Title: Homo sapiens CNKSR2 (Connector enhancer of kinase suppressor of ras 2)

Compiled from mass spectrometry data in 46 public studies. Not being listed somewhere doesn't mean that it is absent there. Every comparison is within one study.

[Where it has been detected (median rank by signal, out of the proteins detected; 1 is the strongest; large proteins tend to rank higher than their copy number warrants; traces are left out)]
• blastocyst [rank 870 of 5800 (1 study)]
• dentate gyrus [rank 1300 of 4900 (1 study)]
• entorhinal cortex [rank 1300 of 4800 (1 study)]
• prefrontal cortex [rank 1800 of 8500 (1 study)]
• perirhinal cortex [rank 1400 of 4900 (1 study)]
• white matter [rank 1900 of 6900 (1 study)]
• cerebral cortex [rank 1900 of 5500 (3 studies, 1800 to 2000)]
• hippocampus [rank 1800 of 4200 (3 studies, 1400 to 3400)]
• temporal cortex [rank 1900 of 4800 (2 studies, 1600 to 2200)]
• cortical organoids [rank 2300 of 6100 (1 study)]
• premotor cortex [rank 1800 of 3700 (1 study)]
• temporal lobe [rank 2200 of 3800 (1 study)]
• cerebellum [rank 2400 of 3800 (3 studies, 1600 to 2500)]
• frontal cortex [rank 2500 of 3700 (3 studies, 1700 to 4700)]
• CA1 region of hippocampus [rank 3100 of 5300 (1 study)]
• occipital cortex [rank 2600 of 3800 (1 study)]
• iPSC-derived neurons [rank 3500 of 6400 (2 studies, 1500 to 5600)]
• brain [rank 3700 of 5700 (2 studies, 3500 to 3900)]
• embryoid bodies [rank 4800 of 9500 (1 study)]
• induced pluripotent stem cells [rank 4600 of 8700 (2 studies, 4300 to 5000)]
• WM239A cells [rank 4600 of 7100 (1 study)]
• medulloblastoma [rank 5100 of 8200 (1 study)]
• medulloblastoma tumor [rank 5100 of 8300 (1 study)]
• HT-1080 cells [rank 5400 of 8900 (1 study)]
• NCI-H660 cells [rank 5800 of 9500 (1 study)]
• iPSC-derived dopaminergic neurons [rank 6000 of 8800 (1 study)]
• KCNR cells [rank 6000 of 8700 (1 study)]
• D283 Med cells [rank 6600 of 9600 (1 study)]
• HCT116 cells [rank 7400 of 11000 (1 study)]

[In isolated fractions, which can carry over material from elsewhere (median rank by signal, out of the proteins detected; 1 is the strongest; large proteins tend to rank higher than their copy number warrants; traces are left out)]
• angular gyrus, sarkosyl-insoluble fraction [rank 700 of 7500 (1 study)]
• brain, sarkosyl-insoluble fraction [rank 710 of 2500 (1 study)]

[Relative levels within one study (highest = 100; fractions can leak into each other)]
• COG-LL-402h cells 100, COG-LL-319h cells 79, 697 cells 54, CCRF-CEM cells 47, down to Kasumi-10 cells 6

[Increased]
• cortical organoids (IDMA medium) vs undifferentiated iPSCs — 10-week cortical organoids differentiated from human induced pluripotent stem cells vs human induced pluripotent stem cells (UCLiOO017-A-1 line) — 26× (n=3)
• cortical organoids (BrainPhys medium) vs undifferentiated iPSCs — 10-week cortical organoids differentiated from human induced pluripotent stem cells vs human induced pluripotent stem cells (UCLiOO017-A-1 line) — 24× (n=3)
• 5 µM FRB44 vs untreated — patient-derived GNS166 glioma stem cells cultured as adherent neural stem cell cultures — 1.8× (n=4)
• 5 µM FRB56 vs untreated — patient-derived GNS166 glioma stem cells cultured as adherent neural stem cell cultures — 1.7× (n=4)
• day 14 of neuronal induction vs undifferentiated iPSCs — human iPSC-derived cells carrying doxycycline-inducible NGN2, cultured feeder-free — 1.8× (n=3)
• day 21 of neuronal differentiation vs undifferentiated iPSCs — human KOLF2.1J iPSCs differentiated into neurons in culture — 1.6× (n=5)
• differentiation for 10 days vs undifferentiated, wild type — human SH-SY5Y neuroblastoma cells — quantified only in WT differentiated 10 (n=3)

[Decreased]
• embryoid body differentiation vs undifferentiated stem cells — embryoid bodies differentiated from human H9 embryonic stem cells vs human H9 embryonic stem cells — 1.4× (n=3)
• day 1 vs day 0 of neuronal differentiation — H9 human embryonic stem cells differentiating into induced neurons by NGN2 induction — 2× (n=2)
• day 2 vs day 0 of neuronal differentiation — H9 human embryonic stem cells differentiating into induced neurons by NGN2 induction — 2.4× (n=2)
• day 4 vs day 0 of neuronal differentiation — H9 human embryonic stem cells differentiating into induced neurons by NGN2 induction — 2.6× (n=2)
• day 6 vs day 0 of neuronal differentiation — H9 human embryonic stem cells differentiating into induced neurons by NGN2 induction — 1.9× (n=2); this study has 3 more such comparisons
• day 17 of differentiation vs day 0 — human induced pluripotent stem cells differentiated into keratinocytes in culture — 2.1× (n=5)
• day 1 vs day 0 of doxycycline-induced NGN3 differentiation — human NGN3-inducible iPSC-derived neurons (NGN3m line) differentiated in culture — quantified only in Day 0 (n=3)
• day 3 vs day 0 of doxycycline-induced NGN3 differentiation — human NGN3-inducible iPSC-derived neurons (NGN3m line) differentiated in culture — quantified only in Day 0 (n=3)
• day 5 vs day 0 of doxycycline-induced NGN3 differentiation — human NGN3-inducible iPSC-derived neurons (NGN3m line) differentiated in culture — quantified only in Day 0 (n=3)

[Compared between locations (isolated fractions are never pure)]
• 100,000 g pellet vs 10,000 g pellet — extracellular vesicles from conditioned medium of human Jurkat cells — 3.3× higher (n=3)

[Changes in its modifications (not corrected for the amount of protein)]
• S325 phosphorylation (Q8WXI2): 4 days vs 0 min of differentiation — human pluripotent stem cells differentiating into cerebral organoids — 1.7× lower (n=4)
• S325 phosphorylation (Q8WXI2): 8 days vs 0 min of differentiation — human pluripotent stem cells differentiating into cerebral organoids — 2.1× lower (n=4)
• S390 phosphorylation (Q8WXI2): MRTX1257 (24 h) vs DMSO — human NCI-H358 lung cancer cells — 1.4× lower (n=4)
• S390 phosphorylation (Q8WXI2): 4 days vs 0 min of differentiation — human pluripotent stem cells differentiating into cerebral organoids — 2.2× lower (n=4)
• S390 phosphorylation (Q8WXI2): 8 days vs 0 min of differentiation — human pluripotent stem cells differentiating into cerebral organoids — 2.2× lower (n=4)
• S393 phosphorylation (Q8WXI2): 8 days vs 0 min of differentiation — human pluripotent stem cells differentiating into cerebral organoids — 1.6× lower (n=4)
• S467 phosphorylation (Q8WXI2): 4 days vs 0 min of differentiation — human pluripotent stem cells differentiating into cerebral organoids — 1.9× lower (n=4)
• S467 phosphorylation (Q8WXI2): 8 days vs 0 min of differentiation — human pluripotent stem cells differentiating into cerebral organoids — 2.4× lower (n=4)
• S908 phosphorylation (Q8WXI2): hypoxia and glucose deprivation vs normoxia and glucose-replete — human 5637 bladder cancer cells — 2.4× lower (n=3)
• S908 phosphorylation (Q8WXI2): DYRK1A(WT)-SFB overexpression vs parental — human RPE-1 retinal pigment epithelial cells — 1.7× lower (n=4)
• S908 phosphorylation (Q8WXI2): kinase-dead DYRK1A(K188R)-SFB vs wild-type DYRK1A-SFB overexpression — human RPE-1 retinal pigment epithelial cells — 2.5× higher (n=4)
• S908 phosphorylation (Q8WXI2): 8 days vs 0 min of differentiation — human pluripotent stem cells differentiating into cerebral organoids — 1.8× lower (n=4)
• S908 phosphorylation (Q8WXI2): hypertonic shock for 5 min vs untreated control — human WTC11 induced pluripotent stem cells in pluripotency medium — 2.6× lower (n=4)
• T809 phosphorylation (Q8WXI2): 4 days vs 0 min of differentiation — human pluripotent stem cells differentiating into cerebral organoids — 2.1× lower (n=4)
• T809 phosphorylation (Q8WXI2): 8 days vs 0 min of differentiation — human pluripotent stem cells differentiating into cerebral organoids — 2.5× lower (n=4)